Feruloyl-CoA synthetase (MSMEG_3694) in Mycolicibacterium smegmatis [A0QYK8]

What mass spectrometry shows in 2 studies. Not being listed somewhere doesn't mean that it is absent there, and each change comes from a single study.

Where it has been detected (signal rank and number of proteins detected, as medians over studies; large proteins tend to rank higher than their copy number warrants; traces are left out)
• cultured cells: #2700 of 3900 (1 study)

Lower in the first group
• Mycolicibacterium smegmatis MC2 155 cultures grown in 7H9 medium | heat shock 45 °C for 3 h vs 37 °C, wild type | 3.4× (n=3)
• ribosomes purified by sucrose cushion from Mycolicibacterium smegmatis mc2155 cultured in Sauton's medium without zinc supplementation | ΔaltRP deletion vs ΔaltRP complemented with the altRP operon, zinc-limited | quantified only in complemented (n=5)